FRYL – FRY like transcription coactivator, Sus scrofa [I3LI22]

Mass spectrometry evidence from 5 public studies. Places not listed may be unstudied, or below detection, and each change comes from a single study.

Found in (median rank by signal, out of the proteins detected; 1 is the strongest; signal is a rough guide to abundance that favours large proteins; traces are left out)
anterior pituitary cells  no. 2300 of 6400 (1 study)
pituitary gland  no. 2500 of 6400 (1 study)
pancreatic ductal organoids  no. 4300 of 8300 (1 study)
lung  no. 3800 of 6100 (1 study)
pancreas  no. 4800 of 6900 (1 study)